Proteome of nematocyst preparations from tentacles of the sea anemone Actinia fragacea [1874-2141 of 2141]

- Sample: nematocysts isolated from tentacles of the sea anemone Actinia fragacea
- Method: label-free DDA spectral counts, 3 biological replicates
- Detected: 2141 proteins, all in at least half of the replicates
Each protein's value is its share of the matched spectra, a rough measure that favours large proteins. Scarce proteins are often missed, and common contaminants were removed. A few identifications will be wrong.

Rank	Gene	Description	Abundance (ppm)	Seen in
1874	LOC116307500	Macrophage-expressed gene 1 protein-like isoform X1	80	2/3
1875	LOC116305459	Constitutive coactivator of PPAR-gamma-like protein 1	80	2/3
1876	LOC116296871	RNA-binding protein 45-like	80	2/3
1877	LOC116307620	Ubiquitin carboxyl-terminal hydrolase	80	2/3
1878	LOC116289411	Uncharacterized protein LOC116289411 isoform X2	80	2/3
1879	LOC116288313	Chitinase-3-like protein 1	80	2/3
1880	LOC116289440	Zinc finger CCCH domain-containing protein 10-like	80	2/3
1881	LOC116295445	Cell death-inducing p53-target protein 1 homolog	80	2/3
1882	LOC116298078	Dickkopf-related protein 3-like	80	2/3
1883	LOC116308925	TNF receptor-associated factor 3-like	80	2/3
1884	LOC116303311	Uncharacterized protein LOC116303311	80	2/3
1885	LOC116301047	Transportin-3	80	2/3
1886	LOC116299907	Nicastrin	80	2/3
1887	LOC116288402	U4/U6 small nuclear ribonucleoprotein Prp31	80	2/3
1888	LOC116290834	DNA sliding clamp PCNA	80	2/3
1889	LOC116292411	DNA ligase	80	2/3
1890	LOC116291966	Uncharacterized protein LOC116291966	80	2/3
1891	LOC116301227	ATP-dependent translocase ABCB1-like	80	2/3
1892	LOC116289003	Protein IMPACT-like	80	2/3
1893	LOC116287936	ATP-binding cassette sub-family D member 3-like	80	2/3
1894	LOC116290341	Eukaryotic translation elongation factor 1 epsilon-1-like isoform X1	80	2/3
1895	LOC116291221	PRKCA-binding protein	80	2/3
1896	LOC116295572	HECT-type E3 ubiquitin transferase	80	2/3
1897	LOC116297440	N(6)-L-threonylcarbamoyladenine synthase	80	2/3
1898	LOC116306801	Splicing factor 3A subunit 3-like	80	2/3
1899	LOC116306860	Uncharacterized protein LOC116306860	80	2/3
1900	LOC116301822	Proteasome activator complex subunit 3-like	80	2/3
1901	LOC116305320	Protein GDAP2 homolog	80	2/3
1902	LOC116308777	phytanoyl-CoA dioxygenase	80	2/3
1903	LOC116300854	RNA-binding protein 25-like isoform X1	80	2/3
1904	LOC116301250	Medium-chain acyl-CoA ligase ACSF2, mitochondrial	80	2/3
1905	LOC116298203	Probable voltage-dependent R-type calcium channel subunit alpha-1E	80	2/3
1906	LOC116304337	Vacuolar protein-sorting-associated protein 36	80	2/3
1907	LOC116306789	Xanthine dehydrogenase/oxidase-like isoform X1	80	2/3
1908	LOC116297595	Uncharacterized protein LOC116297595	80	2/3
1909	LOC116302353	Unconventional myosin-Va-like isoform X1	80	2/3
1910	LOC116302796	Caprin-1-like	80	2/3
1911	LOC116307825	Uncharacterized protein LOC116307825 isoform X1	80	2/3
1912	LOC116288218	Uncharacterized protein LOC116288218	80	2/3
1913	LOC116307175	Dynactin subunit 4	80	2/3
1914	LOC116308182	Uncharacterized protein LOC116308182	80	2/3
1915	LOC116308677	APOBEC1 complementation factor-like isoform X1	80	2/3
1916	LOC116306027	Uncharacterized protein LOC116306027	80	2/3
1917	LOC116308485	Failed axon connections homolog	80	2/3
1918	LOC116303044	Dehydrogenase/reductase SDR family member 9-like	80	2/3
1919	LOC116298450	guanidinoacetate N-methyltransferase	80	2/3
1920	LOC116300667	Trafficking protein particle complex subunit 5	80	2/3
1921	LOC116300486	Uncharacterized protein LOC116300486	80	2/3
1922	LOC116308081	UPF0160 protein MYG1, mitochondrial-like	80	2/3
1923	LOC116298394	Uncharacterized protein LOC116298394 isoform X1	80	2/3
1924	LOC116307345	COMM domain-containing protein 2-like	80	2/3
1925	LOC116295662	Serine/threonine-protein phosphatase CPPED1-like	80	2/3
1926	LOC116294917	Purple acid phosphatase	80	2/3
1927	LOC116304938	PC3-like endoprotease variant B	80	2/3
1928	LOC116296479	Cobra venom factor-like	76	2/3
1929	LOC116291290	Protein DD3-3-like	76	2/3
1930	LOC116293066	Transmembrane prolyl 4-hydroxylase-like	76	2/3
1931	LOC116290055	Uncharacterized protein LOC116290055	76	2/3
1932	LOC116301445	MICOS complex subunit MIC19-like	76	2/3
1933	LOC116298179	Protein polybromo-1-like	76	2/3
1934	LOC116304993	Transporter	76	2/3
1935	LOC116306827	Uncharacterized protein LOC116306827	76	2/3
1936	LOC116292171	Deleted in malignant brain tumors 1 protein-like	76	2/3
1937	LOC116297044	Uncharacterized protein LOC116297044 isoform X1	76	2/3
1938	LOC116303571	N-alpha-acetyltransferase 15, NatA auxiliary subunit-like	76	2/3
1939	LOC116298352	Uncharacterized protein LOC116298352	76	2/3
1940	LOC116305247	Uncharacterized protein LOC116305247	76	2/3
1941	LOC116306898	L-fucose kinase-like	76	2/3
1942	LOC116308488	Uncharacterized protein LOC116308488	76	2/3
1943	LOC116302794	Zinc finger protein 135-like	76	2/3
1944	LOC116297162	RNA helicase	76	2/3
1945	LOC116294856	Serine/threonine kinase-like domain-containing protein STKLD1	76	2/3
1946	LOC116295309	Ferritin	76	2/3
1947	LOC116299145	E3 ubiquitin-protein ligase TRIM71-like	76	2/3
1948	LOC116286786	RNA-binding protein Luc7-like 1 isoform X1	76	2/3
1949	LOC116286537	Uncharacterized protein LOC116286537	76	2/3
1950	LOC116296608	N-terminal EF-hand calcium-binding protein 1-like	76	2/3
1951	LOC116294189	U1 small nuclear ribonucleoprotein 70 kDa	76	2/3
1952	LOC116292349	Cytochrome c oxidase subunit	76	2/3
1953	LOC116307539	UPF0577 protein KIAA1324-like	76	2/3
1954	LOC116297860	2,4-dienoyl-CoA reductase, mitochondrial-like	76	2/3
1955	LOC116295440	Uncharacterized protein LOC116295440	76	2/3
1956	LOC116303545	Uncharacterized protein LOC116303545	76	2/3
1957	LOC116308258	Collagen alpha-1(I) chain-like	76	2/3
1958	LOC116298411	Retinol dehydrogenase 12-like isoform X1	76	2/3
1959	LOC116305390	thioredoxin-disulfide reductase (NADPH)	76	2/3
1960	LOC116304488	Protein CLP1 homolog	76	2/3
1961	LOC116287294	Digestive cysteine proteinase 2-like	76	3/3
1962	LOC116298738	N-terminal amino-acid N(alpha)-acetyltransferase NatA	76	3/3
1963	LOC116300100	COMM domain-containing protein 10-like isoform X1	76	3/3
1964	LOC116293630	Fibrinogen C domain-containing protein 1-like	76	3/3
1965	LOC116297014	polyribonucleotide nucleotidyltransferase	76	3/3
1966	LOC116303328	G protein-coupled receptor kinase	76	3/3
1967	LOC116298175	RNA helicase	76	3/3
1968	LOC116297188	Cytochrome P450 3A29-like	76	3/3
1969	LOC116298623	PAN2-PAN3 deadenylation complex catalytic subunit PAN2	76	3/3
1970	LOC116290057	Sperm-associated antigen 6	76	3/3
1971	LOC116295943	Betaine--homocysteine S-methyltransferase 1-like	76	3/3
1972	LOC116288856	ATPase ASNA1 homolog	76	3/3
1973	LOC116288915	Eukaryotic translation initiation factor 2 subunit 1	76	3/3
1974	LOC116301786	ER membrane protein complex subunit 2	76	3/3
1975	LOC116304123	Uncharacterized protein LOC116304123	76	3/3
1976	LOC116305866	Acetylcholinesterase-like	76	3/3
1977	LOC116301832	Leucine-rich repeat protein soc-2 homolog	76	3/3
1978	LOC116301245	Peptidase M20 domain-containing protein 2	76	3/3
1979	LOC116294335	B-cell lymphoma 3 protein-like	76	3/3
1980	LOC116291269	Myoferlin-like isoform X1	76	3/3
1981	LOC116292511	3-hydroxyisobutyryl-CoA hydrolase, mitochondrial	76	3/3
1982	LOC116306351	Adipocyte plasma membrane-associated protein-like	76	3/3
1983	LOC116296481	Amine oxidase	76	3/3
1984	LOC116306607	Uncharacterized protein LOC116306607 isoform X1	76	3/3
1985	LOC116297570	Grainyhead-like protein 2 homolog isoform X1	76	3/3
1986	LOC116293109	Eukaryotic translation initiation factor 6	76	3/3
1987	LOC116304253	RalBP1-associated Eps domain-containing protein 1-like isoform X1	76	3/3
1988	LOC116300563	NADH dehydrogenase [ubiquinone] 1 alpha subcomplex subunit 13	76	3/3
1989	LOC116292382	Tetratricopeptide repeat protein 7B-like	76	3/3
1990	LOC116290993	small monomeric GTPase	76	3/3
1991	LOC116293524	Glutathione S-transferase-like	76	3/3
1992	LOC116288204	Endothelin-converting enzyme 1-like	76	3/3
1993	LOC116300988	Poly [ADP-ribose] polymerase	76	3/3
1994	LOC116295273	6-phosphofructo-2-kinase/fructose-2, 6-bisphosphatase 1-like	76	3/3
1995	LOC116301462	Calcium homeostasis modulator protein 5-like	76	3/3
1996	LOC116299283	SHC-transforming protein 1-like	76	3/3
1997	LOC116305555	Glycoprotein-N-acetylgalactosamine 3-beta-galactosyltransferase 1	76	3/3
1998	LOC116296396	asparaginase	76	3/3
1999	LOC116295846	ER membrane protein complex subunit 4	76	3/3
2000	LOC116297326	Splicing factor 3A subunit 2	76	3/3
2001	LOC116286751	Signal recognition particle subunit SRP72	76	3/3
2002	LOC116296143	Ras-related protein Rab-24-like	76	3/3
2003	LOC116298667	Serine/threonine-protein phosphatase 2A 55 kDa regulatory subunit B	76	3/3
2004	LOC116300628	E3 ubiquitin-protein ligase	76	3/3
2005	LOC116306557	Dolichyl-diphosphooligosaccharide--protein glycosyltransferase subunit DAD1	76	3/3
2006	LOC116306277	Carbonic anhydrase	76	3/3
2007	LOC116306433	Dynein assembly factor 1, axonemal-like	76	3/3
2008	LOC116298229	Uncharacterized protein LOC116298229	76	3/3
2009	LOC116308596	U1 small nuclear ribonucleoprotein A-like isoform X1	76	3/3
2010	LOC116292581	Sarcosine dehydrogenase, mitochondrial-like	76	3/3
2011	LOC116290411	Neurogenic locus notch homolog protein 1-like isoform X1	76	3/3
2012	LOC116289412	U6 snRNA-associated Sm-like protein LSm3	76	3/3
2013	LOC116298492	Disks large homolog 5-like	76	3/3
2014	LOC116299314	Amyloid beta A4 precursor protein-binding family B member 1-interacting protein-like isoform X1	76	3/3
2015	LOC116305917	U6 snRNA-associated Sm-like protein LSm8	76	3/3
2016	LOC116303855	Transcription factor BTF3	76	3/3
2017	LOC116308308	Uncharacterized protein LOC116308308 isoform X1	76	3/3
2018	LOC116299035	Endothelin-converting enzyme 1-like isoform X1	76	3/3
2019	LOC116290734	Dihydrolipoamide acetyltransferase component of pyruvate dehydrogenase complex	76	3/3
2020	LOC116305028	Uncharacterized protein LOC116305028	76	3/3
2021	LOC116303690	Cytochrome c	76	3/3
2022	LOC116291164	Protein D2-like	76	3/3
2023	LOC116295369	Myelin transcription factor 1-like protein	76	3/3
2024	LOC116305692	Tetraspanin	76	3/3
2025	LOC116295451	Uncharacterized protein LOC116295451 isoform X1	76	3/3
2026	LOC116305057	Sorbin and SH3 domain-containing protein 1 homolog isoform X1	76	3/3
2027	LOC116302054	CCR4-NOT transcription complex subunit 3	76	3/3
2028	LOC116308656	Uncharacterized protein LOC116308656	76	3/3
2029	LOC116291516	Nucleoprotein TPR-like	76	3/3
2030	LOC116301657	Serine/threonine-protein kinase TBK1-like	76	3/3
2031	LOC116294904	Gephyrin-like	76	3/3
2032	LOC116297084	E3 ubiquitin-protein ligase	76	3/3
2033	LOC116305838	Synaptotagmin-16-like isoform X1	76	3/3
2034	LOC116305806	NACHT, LRR and PYD domains-containing protein 6-like	76	3/3
2035	LOC116289953	Cytoplasmic protein NCK2-like	76	3/3
2036	LOC116290465	Transducin beta-like protein 2 isoform X1	76	3/3
2037	LOC116295268	Quinone oxidoreductase-like protein 2 homolog	76	3/3
2038	LOC116301793	Vam6/Vps39-like protein	76	3/3
2039	LOC116304234	(3R)-3-hydroxyacyl-CoA dehydrogenase	76	3/3
2040	LOC116306576	DNA helicase	76	3/3
2041	LOC116292343	Mannan-binding lectin serine protease 1-like	76	3/3
2042	LOC116307506	WD repeat and FYVE domain-containing protein 2-like	76	3/3
2043	LOC116297115	Delta(3,5)-Delta(2,4)-dienoyl-CoA isomerase, mitochondrial	76	3/3
2044	LOC116307815	Dual serine/threonine and tyrosine protein kinase	76	3/3
2045	LOC116299753	UMP-CMP kinase	76	3/3
2046	LOC116299739	Uncharacterized protein LOC116299739	76	3/3
2047	LOC116293445	Prolow-density lipoprotein receptor-related protein 1-like	76	3/3
2048	LOC116298219	Uncharacterized protein LOC116298219 isoform X1	76	3/3
2049	LOC116306283	b(0,+)-type amino acid transporter 1	76	3/3
2050	LOC116308503	Uncharacterized protein LOC116308503	76	3/3
2051	LOC116296198	palmitoyl-protein hydrolase	76	3/3
2052	LOC116297696	Procollagen galactosyltransferase 2-like isoform X2	76	3/3
2053	LOC116288705	Sodium/calcium exchanger 3-like	76	2/3
2054	LOC116298128	Guanine nucleotide-binding protein G(O) subunit alpha-like	76	2/3
2055	LOC116287271	Serine/threonine-protein phosphatase	76	2/3
2056	LOC116300819	Adhesive plaque matrix protein 2-like	76	2/3
2057	LOC116304659	Vesicle-associated membrane protein 3-like	76	2/3
2058	LOC116298235	RING-type E3 ubiquitin transferase	76	2/3
2059	LOC116300093	Alpha-endosulfine-like	76	2/3
2060	LOC116301573	Uncharacterized protein LOC116301573	76	2/3
2061	LOC116297859	Solute carrier family 12 member 6-like	76	2/3
2062	LOC116299501	Prostaglandin E synthase 3-like	76	2/3
2063	LOC116308411	Riboflavin-binding protein-like	76	2/3
2064	LOC116295238	Testin-like isoform X1	76	2/3
2065	LOC116306151	SAP domain-containing ribonucleoprotein-like	76	2/3
2066	LOC116308857	CTP synthase	76	2/3
2067	LOC116288816	Titin-like isoform X2	76	2/3
2068	LOC116287894	acetate--CoA ligase	76	2/3
2069	LOC116293829	Arrestin domain-containing protein 3-like	76	2/3
2070	LOC116292285	Marginal zone B- and B1-cell-specific protein-like	76	2/3
2071	LOC116306360	Arginase	76	2/3
2072	LOC116307200	Uncharacterized protein LOC116307200	76	2/3
2073	LOC116294313	Uncharacterized protein LOC116294313 isoform X1	76	2/3
2074	LOC116296922	Delta-aminolevulinic acid dehydratase	76	2/3
2075	LOC116299389	Calcyclin-binding protein	76	2/3
2076	LOC116307410	Glucose 1,6-bisphosphate synthase-like	76	2/3
2077	LOC116305859	long-chain-fatty-acid--CoA ligase	76	2/3
2078	LOC116300823	Uncharacterized protein LOC116300823	76	2/3
2079	LOC116293259	Vacuolar protein sorting-associated protein 13A-like	76	2/3
2080	LOC116302780	E3 ubiquitin-protein ligase TRIM71-like	72	2/3
2081	LOC116287451	Uncharacterized protein LOC116287451	72	2/3
2082	LOC116306096	Uncharacterized protein LOC116306096	72	2/3
2083	LOC116295183	Cytochrome P450 4V2-like	72	2/3
2084	LOC116293057	U2 small nuclear ribonucleoprotein A'-like	72	2/3
2085	LOC116302052	Adenylosuccinate lyase	72	2/3
2086	LOC116291990	Trafficking protein particle complex subunit 12-like	72	2/3
2087	LOC116296149	E2 ubiquitin-conjugating enzyme	72	2/3
2088	LOC116296184	Uncharacterized protein LOC116296184	72	2/3
2089	LOC116301830	Probable acyl-CoA dehydrogenase 6	72	2/3
2090	LOC116296790	palmitoyl-protein hydrolase	72	2/3
2091	LOC116308794	Protein FAM114A2-like	72	2/3
2092	LOC116303487	Acyltransferase	72	2/3
2093	LOC116305990	Uncharacterized protein LOC116305990 isoform X1	72	2/3
2094	LOC116294452	Arachidonate 5-lipoxygenase-like	72	2/3
2095	LOC116298347	Uncharacterized protein LOC116298347	72	2/3
2096	LOC116304221	ATP synthase subunit s, mitochondrial-like isoform X1	72	2/3
2097	LOC116293519	Histone-binding protein N1/N2-like isoform X1	72	2/3
2098	LOC116301896	Uncharacterized protein LOC116301896	72	2/3
2099	LOC116298550	Uncharacterized protein LOC116298550	72	2/3
2100	LOC116300973	NADH dehydrogenase [ubiquinone] iron-sulfur protein 3, mitochondrial	72	2/3
2101	LOC116288168	Coronin	72	2/3
2102	LOC116288747	Ubiquitin carboxyl-terminal hydrolase	72	2/3
2103	LOC116299885	Uncharacterized protein LOC116299885 isoform X1	72	2/3
2104	LOC116306538	Inosine-5'-monophosphate dehydrogenase	72	2/3
2105	LOC116307082	Uncharacterized protein LOC116307082	72	2/3
2106	LOC116300807	Eukaryotic translation initiation factor 3 subunit G	72	2/3
2107	LOC116305570	Ubiquitin carboxyl-terminal hydrolase	72	2/3
2108	LOC116294142	Hsp90 chaperone protein kinase-targeting subunit	72	2/3
2109	LOC116302014	Uncharacterized protein LOC116302014	72	2/3
2110	LOC116307682	Protein transport protein Sec24A-like	72	2/3
2111	LOC116294561	GDP-mannose 4,6 dehydratase	72	2/3
2112	LOC116286811	Importin subunit alpha	72	2/3
2113	LOC116290283	Importin-7-like	72	2/3
2114	LOC116289420	Supervillin-like isoform X1	72	2/3
2115	LOC116301868	Glutathione synthetase	72	2/3
2116	LOC116303664	Dihydrolipoamide acetyltransferase component of pyruvate dehydrogenase complex	72	2/3
2117	LOC116291108	Arpin	72	2/3
2118	LOC116308770	SNW domain-containing protein 1-like	72	2/3
2119	LOC116292464	Uncharacterized protein LOC116292464	72	2/3
2120	LOC116306820	Uncharacterized protein LOC116306820	72	2/3
2121	LOC116299355	Carbonic anhydrase	72	2/3
2122	LOC116299116	Dual adapter for phosphotyrosine and 3-phosphotyrosine and 3-phosphoinositide-like isoform X1	72	2/3
2123	LOC116300877	5'-AMP-activated protein kinase subunit gamma-1-like isoform X1	72	2/3
2124	LOC116303299	Glutathione peroxidase	72	2/3
2125	LOC116304268	Uncharacterized protein LOC116304268	72	2/3
2126	LOC116287042	Myoferlin-like isoform X1	72	2/3
2127	LOC116300887	Uncharacterized protein LOC116300887	72	2/3
2128	LOC116304064	Uncharacterized protein LOC116304064 isoform X1	72	2/3
2129	LOC116288965	Neutral alpha-glucosidase AB	72	2/3
2130	LOC116286348	Uncharacterized protein LOC116286348	72	2/3
2131	LOC116288800	3-mercaptopyruvate sulfurtransferase-like	72	2/3
2132	LOC116297022	FERM domain-containing protein 8	72	2/3
2133	LOC116296415	Metalloreductase STEAP2-like	72	2/3
2134	LOC116298142	Leucine zipper transcription factor-like protein 1	72	2/3
2135	LOC116294334	Tryptophan--tRNA ligase, cytoplasmic	72	2/3
2136	LOC116305190	NPC intracellular cholesterol transporter 2-like	72	2/3
2137	LOC116287585	4a-hydroxytetrahydrobiopterin dehydratase	72	2/3
2138	LOC116294733	Prolactin regulatory element-binding protein-like	72	2/3
2139	LOC116295581	Uncharacterized protein LOC116295581	72	2/3
2140	LOC116299510	Gamma-interferon-inducible lysosomal thiol reductase-like	72	2/3
2141	LOC116304405	Glutathione S-transferase DHAR1, mitochondrial-like	72	2/3